== Mus musculus Fam49b (Protein FAM49B) ==

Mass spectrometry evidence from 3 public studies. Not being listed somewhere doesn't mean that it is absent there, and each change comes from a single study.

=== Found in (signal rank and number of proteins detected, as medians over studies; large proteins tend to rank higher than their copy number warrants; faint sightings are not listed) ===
  Hepa 1-6 cells; no. 710 of 4500 (1 study)
  thalamus; no. 6000 of 8800 (1 study)

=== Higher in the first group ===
  midostaurin (100 nM, 24 h) vs untreated, in subcellular fractions of mouse Ba/F3 cells expressing FLT3-ITD in the juxtamembrane domain: 1.5× (n=3)